## H1-10 – H1.10 linker histone, Sus scrofa [A0A8W4FQL0]

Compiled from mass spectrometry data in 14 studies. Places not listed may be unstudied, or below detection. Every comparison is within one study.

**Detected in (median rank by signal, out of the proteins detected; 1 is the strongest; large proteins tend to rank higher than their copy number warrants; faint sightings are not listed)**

airway leukocytes — #230 of 2400 (1 study)
lung — #180 of 920 (1 study)
lung — #460 of 4200 (2 studies, 170 to 750)
pancreas — #600 of 6500 (2 studies, 280 to 920)
pancreatic ductal organoids — #760 of 8300 (1 study)
small intestine submucosa — #490 of 1300 (1 study)
granulosa cells — #790 of 3100 (1 study)
longissimus dorsi muscle — #1100 of 5100 (1 study)
lung upper lobe — #820 of 2900 (1 study)
heart — #830 of 2400 (1 study)
lung lower lobe — #980 of 3200 (1 study)
heart — #740 of 1400 (1 study)
vocal fold — #930 of 1600 (1 study)
anterior pituitary cells — #2500 of 6400 (1 study)
caudate nucleus — #2200 of 5100 (1 study)
cerebral cortex — #2500 of 4600 (1 study)

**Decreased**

longissimus dorsi muscle of large-body Lijiang pigs | 6 months vs 0 months old, large-body Lijiang pigs | 3.8-fold (n=3)